**MCM3AP – Germinal-center associated nuclear protein in Homo sapiens (entries 1 to 211 of 422)**

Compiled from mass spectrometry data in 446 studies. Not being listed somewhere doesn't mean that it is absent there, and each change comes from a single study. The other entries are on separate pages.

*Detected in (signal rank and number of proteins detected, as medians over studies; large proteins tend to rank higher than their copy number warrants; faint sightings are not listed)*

* cultured breast cell line	no. 860 of 6900 (1 study)
* D283 Med cells	no. 1100 of 9600 (1 study)
* urothelial cells	no. 1300 of 7500 (1 study)
* urothelial cells (Homo sapiens with BK polyomavirus)	no. 1300 of 7500 (1 study)
* RC-K8 cells	no. 1400 of 7800 (1 study)
* renal proximal tubular epithelial cells	no. 1500 of 7500 (1 study)
* OCI-Ly1 cells	no. 1500 of 7900 (1 study)
* renal proximal tubular epithelial cells (Homo sapiens with BK polyomavirus)	no. 1500 of 7500 (1 study)
* NALM-6 cells	no. 1600 of 8100 (1 study)
* white matter	no. 1500 of 6900 (1 study)
* KBM-7 cells	no. 1600 of 7500 (1 study)
* SNU-423 cells	no. 1600 of 6600 (1 study)
* 1BR3-hTERT cells	no. 1700 of 7400 (1 study)
* JeKo-1 cells	no. 1500 of 5500 (1 study)
* iPSC-derived neural cells	no. 1800 of 8300 (1 study)
* LM2 cells	no. 1700 of 7400 (1 study)
* Hep3B2.1-7 cells	no. 1600 of 6600 (1 study)
* HFFF2 cells (Homo sapiens with Human betaherpesvirus 5)	no. 1700 of 6800 (1 study)
* N/TERT-1 keratinocytes	no. 1700 of 6900 (1 study)
* K029A cells	no. 1700 of 6600 (1 study)
* JJN-3 cells	no. 2000 of 8400 (1 study)
* Mast97 cells	no. 2100 of 8700 (1 study)
* MEL202 R625G-DEG cells	no. 2000 of 7900 (1 study)
* NCI-H929 cells	no. 2100 of 8500 (1 study)
* BT40 cells	no. 1600 of 4600 (1 study)
* HFFF-TERT fibroblasts (Homo sapiens with human cytomegalovirus)	no. 1800 of 5800 (1 study)
* MAST109 cells	no. 2200 of 8700 (1 study)
* 1321N1 cells	no. 2500 of 11000 (1 study)
* fibroblasts (Homo sapiens with Murine respirovirus)	no. 2100 of 7300 (1 study)
* iPSC-derived neuronal cells	no. 2100 of 7600 (1 study)
* LS180 cells	no. 2500 of 11000 (1 study)
* HFFF2 cells	no. 2000 of 6700 (1 study)
* KCNR cells	no. 2300 of 8700 (1 study)
* HFFF-TERT fibroblasts (Homo sapiens with Human betaherpesvirus 5)	no. 2100 of 7000 (2 studies, 1600 to 2700)
* T2 cells	no. 1800 of 4700 (1 study)
* SNU-C5 cells (Homo sapiens with Escherichia coli)	no. 2500 of 9100 (1 study)
* embryoid bodies	no. 2300 of 7200 (1 study)
* skeletal muscle fibers	no. 1500 of 2800 (2 studies, 1400 to 1600)
* HaCaT cells (Homo sapiens with Human alphaherpesvirus 1)	no. 2300 of 6600 (1 study)
* MM.1S cells	no. 2300 of 7000 (3 studies, 1300 to 3200)
* SNU-C5 cells	no. 2500 of 8000 (1 study)
* THP-1 macrophages (Homo sapiens with Vaccinia virus)	no. 2400 of 7200 (1 study)
* fibroblasts (Homo sapiens with Human betaherpesvirus 5)	no. 2400 of 6900 (1 study)
* TIG-3 cells	no. 2400 of 6700 (1 study)
* KYSE-270 cells	no. 2700 of 8300 (1 study)
* fibroblasts	no. 2600 of 7300 (3 studies, 2100 to 2900)
* BT-20 cells	no. 2700 of 8100 (1 study)
* SK-MEL-239 cells	no. 2100 of 4700 (1 study)
* SUM159PT cells	no. 2500 of 6400 (3 studies, 2100 to 3100)
* fibroblasts (Homo sapiens with human cytomegalovirus)	no. 2500 of 6600 (1 study)
* HAP1 cells	no. 2600 of 7100 (10 studies, middle half 1900 to 3300)
* soleus muscle	no. 2400 of 5800 (1 study)
* HT-1080 cells	no. 2900 of 8500 (2 studies, 2300 to 3500)
* SK-MEL-28 cells	no. 3300 of 11000 (1 study)
* NCI-H660 cells	no. 3100 of 9500 (1 study)
* MCF7 and T47D cells	no. 2700 of 7400 (1 study)
* ARPE-19 cells	no. 2900 of 8300 (1 study)
* ovarian clear cell carcinoma cells	no. 2500 of 6100 (1 study)
* CD4+ T cells	no. 2900 of 7700 (2 studies, 2400 to 3300)
* cancer cell lines	no. 2700 of 6900 (2 studies, 2000 to 3400)
* MD55A3 cells	no. 2900 of 7700 (1 study)
* MelJuSo cells	no. 2700 of 6700 (1 study)
* foreskin fibroblasts	no. 2800 of 7200 (1 study)
* kidney tubular epithelial cells	no. 3200 of 9200 (1 study)
* metastatic pancreatic ductal adenocarcinoma tumor	no. 2800 of 7000 (1 study)
* NCI-H1568 cells	no. 2900 of 7200 (1 study)
* bronchial epithelial cells	no. 2100 of 3700 (1 study)
* DKFZ-BT40 cells	no. 2600 of 5600 (1 study)
* cervical squamous cell carcinoma cells	no. 2800 of 6300 (1 study)
* induced pluripotent stem cells	no. 3000 of 7800 (13 studies, middle half 2600 to 3500)
* U2OS cells	no. 3000 of 7600 (7 studies, 110 to 4800)
* skin fibroblasts	no. 2200 of 4100 (1 study)
* TT cells	no. 3200 of 8100 (1 study)
* A-498 cells	no. 3000 of 7400 (1 study)
* DAOY cells	no. 3000 of 7000 (1 study)
* RKO cells	no. 3000 of 7100 (4 studies, 2500 to 4200)
* Ishikawa cells	no. 2900 of 6800 (1 study)
* MIA PaCa-2 cells	no. 2900 of 6500 (6 studies, 2100 to 3900)
* TEX cells	no. 2900 of 6800 (1 study)
* skin tumor	no. 2900 of 6500 (1 study)
* Huh7 cells (Homo sapiens with MERS coronavirus)	no. 3000 of 6900 (1 study)
* SU.86.86 cells	no. 3200 of 7900 (1 study)
* HMC3 cells	no. 3300 of 8100 (2 studies, 2800 to 3700)
* CD34+ hematopoietic stem/progenitor cells	no. 3000 of 7000 (1 study)
* COR-L24 cells	no. 3400 of 8500 (1 study)
* K562 cells	no. 3100 of 6900 (16 studies, middle half 2600 to 4000)
* A549 cells (Homo sapiens with Influenza A virus)	no. 3500 of 8800 (2 studies, 2800 to 4200)
* SCC13 cells	no. 2500 of 4400 (1 study)
* SK-N-BE(2) cells	no. 2800 of 5600 (1 study)
* lentoid bodies	no. 3600 of 8700 (1 study)
* UT-7 cells	no. 3000 of 5900 (1 study)
* esophagus	no. 3000 of 6000 (1 study)
* OCI-AML2 cells	no. 2600 of 4400 (2 studies, 1600 to 3500)
* T-ALL cells	no. 3400 of 7500 (1 study)
* HaCaT cells	no. 3600 of 8400 (3 studies, 2200 to 4600)
* Caco-2 cells	no. 3100 of 6300 (2 studies, 2200 to 4000)
* MOLT-4 cells	no. 2900 of 5600 (2 studies, 2700 to 3200)
* CD8+ CAR-T cells	no. 3100 of 6400 (1 study)
* A549-hACE2 cells (Homo sapiens with Severe acute respiratory syndrome coronavirus 2)	no. 3200 of 6700 (1 study)
* low-grade serous ovarian cancer cells	no. 2300 of 3400 (1 study)
* A549-hACE2 cells	no. 3300 of 6700 (1 study)
* RCC4 cells	no. 3200 of 6300 (1 study)
* 293T cells	no. 3500 of 7600 (1 study)
* retinal pigment epithelium	no. 3400 of 7100 (1 study)
* Hs 578T cells	no. 3000 of 5800 (1 study)
* 293T cells (Homo sapiens with Severe acute respiratory syndrome coronavirus 2)	no. 3500 of 7600 (1 study)
* Flp-In T-REx 293 cells	no. 3700 of 8300 (1 study)
* Huh7 cells (Homo sapiens with Severe acute respiratory syndrome coronavirus 2)	no. 3500 of 7600 (1 study)
* A375 cells	no. 3600 of 8000 (5 studies, 2800 to 4700)
* SK-N-BE(2) cells (Homo sapiens with Human alphaherpesvirus 3)	no. 3000 of 5600 (1 study)
* iPSC-derived cardiac cells	no. 3400 of 6800 (1 study)
* tumor	no. 3200 of 6200 (1 study)
* iPSC-derived astrocytes	no. 3400 of 6800 (3 studies, 2200 to 3400)
* hESC-derived organoids	no. 3500 of 7200 (1 study)
* lymphoma cell lines	no. 3900 of 9100 (1 study)
* NCI-H1975 cells	no. 3700 of 7900 (1 study)
* DKFZ-BT66 cells	no. 3100 of 5700 (1 study)
* KM12 cells	no. 3400 of 6700 (1 study)
* embryonic stem cells	no. 3500 of 7200 (5 studies, 2200 to 4800)
* valve interstitial cells	no. 3600 of 7600 (1 study)
* induced neurons	no. 3600 of 7600 (3 studies, 3100 to 5700)
* dermal microvascular endothelial cells	no. 3400 of 6500 (1 study)
* RS4;11 cells	no. 3200 of 5800 (1 study)
* HEK293T cells	no. 3300 of 6300 (23 studies, middle half 2900 to 4200)
* trophectoderm-like cells	no. 3900 of 8600 (1 study)
* MDA-MB-231-LM2 cells	no. 3200 of 5600 (1 study)
* bone marrow mesenchymal stem cells	no. 3500 of 7100 (1 study)
* PSN1 cells	no. 4000 of 8900 (1 study)
* giant cell tumor of bone cells	no. 3600 of 7000 (1 study)
* SH-SY5Y cells	no. 3800 of 8000 (10 studies, middle half 3200 to 4500)
* SK-MEL-147 cells	no. 3800 of 8000 (1 study)
* LM3 cells	no. 3100 of 5300 (1 study)
* pancreatic cancer cells	no. 3400 of 6300 (3 studies, 2200 to 4100)
* iPSC-derived retinal pigment epithelium	no. 3700 of 7600 (1 study)
* HepG2 cells	no. 3700 of 7700 (13 studies, middle half 3000 to 4500)
* SW620 cells	no. 3700 of 7300 (2 studies, 3500 to 3800)
* MCF7 cells	no. 3700 of 7500 (10 studies, middle half 2900 to 4100)
* gastric cancer cell lines	no. 3700 of 7500 (1 study)
* peripheral blood mononuclear cells	no. 3200 of 5700 (2 studies, 2500 to 4000)
* PEO1 cells	no. 3400 of 6300 (1 study)
* HEK293 cells	no. 3700 of 7300 (20 studies, middle half 3100 to 4300)
* glioblastoma cells	no. 4000 of 8700 (2 studies, 3600 to 4500)
* Calu-3 cells (Homo sapiens with Severe acute respiratory syndrome coronavirus 2)	no. 3700 of 7400 (3 studies, 3500 to 4400)
* THP-1 cells	no. 3400 of 6100 (7 studies, 2400 to 4600)
* AML cells	no. 3300 of 5700 (3 studies, 2800 to 3800)
* HEK293T cells (Homo sapiens with Severe acute respiratory syndrome coronavirus 2)	no. 3200 of 5200 (1 study)
* cancer-associated fibroblasts	no. 3600 of 6700 (2 studies, 2900 to 4200)
* MDA-MB-231 cells	no. 3500 of 6400 (13 studies, middle half 3200 to 4300)
* DU145 cells	no. 3500 of 6200 (2 studies, 2700 to 4200)
* Ramos cells	no. 3600 of 6700 (2 studies, 3100 to 4100)
* prefrontal cortex	no. 4100 of 8500 (1 study)
* MDA-MB-468 cells	no. 3600 of 6700 (3 studies, 2700 to 3900)
* Panc 10.05 cells	no. 3300 of 5500 (1 study)
* differentiated neural progenitor cells	no. 3400 of 5900 (1 study)
* MCF10A cells	no. 3700 of 6800 (4 studies, 3400 to 4300)
* A431 cells	no. 4000 of 8000 (2 studies, 3800 to 4100)
* cultured cancer cells	no. 4100 of 8300 (1 study)
* iPSC-derived macrophages	no. 4300 of 9100 (1 study)
* MOLM-13 cells	no. 3900 of 7600 (2 studies, 3500 to 4200)
* OVCAR-8 cells	no. 3600 of 6300 (2 studies, 3100 to 4000)
* hTERT RPE-1 cells	no. 4000 of 7800 (2 studies, 3800 to 4100)
* BT-474 cells	no. 3400 of 5800 (4 studies, 3100 to 5000)
* LP-1 cells	no. 4000 of 8100 (1 study)
* head and neck squamous cell carcinoma tumor	no. 4300 of 9200 (1 study)
* HCT116 cells	no. 3700 of 6700 (13 studies, middle half 3000 to 3900)
* A549 cells (Homo sapiens with Influenza B virus)	no. 3300 of 5300 (1 study)
* colorectal cancer organoids	no. 3600 of 6200 (1 study)
* MRC-5 cells (Homo sapiens with Simian adenovirus Y25 with Severe acute respiratory syndrome coronavirus 2)	no. 3500 of 5900 (1 study)
* naive pluripotent stem cells	no. 3000 of 4300 (1 study)
* osteosarcoma cells	no. 3800 of 7100 (1 study)
* HL-60 cells	no. 3400 of 5700 (3 studies)
* memory T cells	no. 3400 of 5500 (1 study)
* SW1463 cells	no. 4200 of 8600 (1 study)
* LNCaP cells	no. 3600 of 6400 (4 studies, 2500 to 4100)
* ERα-CALUX cells	no. 3100 of 4700 (1 study)
* OVCAR-3 cells	no. 4200 of 8700 (2 studies, 3400 to 5100)
* articular chondrocytes	no. 3900 of 7200 (1 study)
* HUVEC	no. 4200 of 8500 (3 studies, 4100 to 4400)
* cholangiocytes	no. 4000 of 7500 (1 study)
* Calu-3 cells	no. 3900 of 7400 (2 studies, 3500 to 4400)
* A673 cells	no. 3500 of 5900 (2 studies, 3300 to 3700)
* mesenchymal stem cells	no. 3800 of 6900 (2 studies)
* SK-BR-3 cells	no. 3500 of 5700 (2 studies, 3400 to 3500)
* MEG-01 cells	no. 3900 of 7300 (2 studies, 3300 to 4600)
* SK-MEL-2 cells	no. 3700 of 6600 (1 study)
* organotypic epidermis	no. 3800 of 6700 (1 study)
* HEL92.1.7 cells	no. 3500 of 5800 (1 study)
* AsPC-1 cells	no. 3800 of 6700 (1 study)
* brain endothelial cells	no. 4300 of 8500 (1 study)
* KM12SM cells	no. 3800 of 6700 (1 study)
* LNCaP AI cells	no. 3800 of 6700 (1 study)
* HT-29 cells	no. 4500 of 9100 (3 studies, 2700 to 5600)
* glioma stem cells	no. 4300 of 8500 (2 studies, 3500 to 5200)
* A549 cells	no. 4000 of 7400 (15 studies, middle half 3800 to 4300)
* KM12C cells	no. 3900 of 6800 (1 study)
* NB4 cells	no. 3600 of 6000 (1 study)
* SET-2 cells	no. 3600 of 5900 (1 study)
* OCI-AML5 cells	no. 3600 of 5900 (1 study)
* liver sinusoidal endothelial cells	no. 3900 of 6800 (1 study)
* CD4+ CAR-T cells	no. 3400 of 5100 (1 study)
* NB1 cells	no. 4300 of 8300 (2 studies, 3600 to 5000)
* H441 cells	no. 4200 of 7700 (2 studies, 3800 to 4500)
* BE(2)-C cells	no. 4100 of 7400 (1 study)
* NT2-D1 cells	no. 3300 of 5000 (1 study)
* PC-3 cells	no. 4100 of 7500 (3 studies, 3800 to 4200)
* T47D cells	no. 3700 of 6200 (2 studies, 3300 to 4200)
* OCI-AML3 cells	no. 3700 of 6000 (1 study)
* OPM-2 cells	no. 4300 of 8100 (1 study)
* iPSC-derived endothelial cells	no. 3900 of 6700 (1 study)
* SIG-M5 cells	no. 3600 of 5800 (1 study)
* ML-2 cells	no. 3600 of 5800 (1 study)